# PC 20:0_20:4

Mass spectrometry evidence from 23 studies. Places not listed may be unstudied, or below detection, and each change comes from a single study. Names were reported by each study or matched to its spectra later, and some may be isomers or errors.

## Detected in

* liver (Mus musculus)	5 studies
* blood plasma (Homo sapiens)	3 studies
* blood plasma (Mus musculus)	3 studies
* heart (Mus musculus)	2 studies
* basal ganglia (Mus musculus)	2 studies
* cerebellum (Mus musculus)	2 studies
* cerebral cortex (Mus musculus)	2 studies
* hippocampus (Mus musculus)	2 studies
* hypothalamus (Mus musculus)	2 studies
* medulla (Mus musculus)	2 studies
* midbrain (Mus musculus)	2 studies
* olfactory bulb (Mus musculus)	2 studies
* pons (Mus musculus)	2 studies
* thalamus (Mus musculus)	2 studies
* blood plasma (Rattus norvegicus)	2 studies
* MCF-7 cells (Homo sapiens)	1 study
* T-47D cells (Homo sapiens)	1 study
* A549 cells (Homo sapiens)	1 study
* HT-1080 cells (Homo sapiens)	1 study
* kidney (Mus musculus)	1 study
* heart ventricle (Mus musculus)	1 study
* liver tumor (Mus musculus)	1 study
* white adipose tissue (Myotis lucifugus)	1 study
* kidney (Rattus norvegicus)	1 study
* liver (Rattus norvegicus)	1 study

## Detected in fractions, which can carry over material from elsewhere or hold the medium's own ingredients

* skeletal muscle, mitochondria (Homo sapiens)	1 study
* kidney cortex, mitochondria (Rattus norvegicus)	1 study

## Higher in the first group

* bone marrow-derived macrophages differentiated in culture from C57BL/6J mice; TLR3 ligand (48 h) vs untreated: 2.5× (n=4)
* bone marrow-derived macrophages differentiated in culture from C57BL/6J mice; TLR4 ligand (48 h) vs untreated: 1.9× (n=4)
* ventricles of 26-week-old female mice; dilated cardiomyopathy vs non-transgenic, both on standard chow: 2× (n=8)
* ventricles of 26-week-old male mice; dilated cardiomyopathy vs non-transgenic, both on standard chow: 1.7× (n=7)
* human MCF-7 breast cancer cells; giredestrant (7 days) vs DMSO: 1.8× (n=4)
* human MCF-7 breast cancer cells; giredestrant (14 days) vs DMSO: 2.1× (n=4)
* human MCF-7 breast cancer cells; giredestrant (1 nM, 7 days) vs DMSO: 2.2× (n=4)
* human MCF-7 breast cancer cells; giredestrant plus palbociclib (7 days) vs DMSO: 3.4× (n=4)
* human T-47D breast cancer cells; giredestrant (1 nM, 7 days) vs DMSO: 1.9× (n=4)
* human T-47D breast cancer cells; giredestrant plus palbociclib (7 days) vs DMSO: 1.5× (n=4)

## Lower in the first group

* blood plasma of adult male FVB/N mice; swim training (4 weeks) vs non-swimming: 2.3× (n=6)
* blood plasma of 26-week-old female mice; alkylglycerol diet vs standard chow, in dilated cardiomyopathy: 1.8× (n=7)
* blood plasma of 26-week-old female mice; alkylglycerol diet vs standard chow, in non-transgenic mice: 2.2× (n=11)
* blood plasma of 26-week-old male mice; alkylglycerol diet vs standard chow, in dilated cardiomyopathy: 2.1× (n=8)
* blood plasma of adult male FVB/NJ mice; streptozotocin-induced diabetes (16 weeks) vs non-diabetic vehicle: 3.1× (n=6)
* bone marrow-derived macrophages differentiated in culture from C57BL/6J mice; TLR2 ligand (48 h) vs untreated: quantified only in untreated 48 h (n=4)
* bone marrow-derived macrophages differentiated in culture from C57BL/6J mice; TLR7 ligand (48 h) vs untreated: quantified only in untreated 48 h (n=4)
* bone marrow-derived macrophages differentiated in culture from C57BL/6J mice; TLR9 ligand (48 h) vs untreated: quantified only in untreated 48 h (n=4)
* kidney of 8-10 week old male C57BL/6J mice; Fads2 knockout vs wild type: 3.5× (n=3)
* liver of 8-10 week old male C57BL/6J mice; Fads2 knockout vs wild type: 11× (n=3)
* liver of adult male mice; chronic 10% CCl4 vs olive oil control: 6.3× (n=6)
* liver tumors of male Alb-Cre mice aged 18 months vs livers of male Alb-Cre mice aged 18 months; SART1 knockout liver tumors vs wild type liver, at 18 months: 6.1× (n=3)

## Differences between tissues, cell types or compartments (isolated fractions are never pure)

* brain regions of 92-week-old wild-type C57BL/6N mice; olfactory bulb vs cerebral cortex: 1.5× higher (n=15)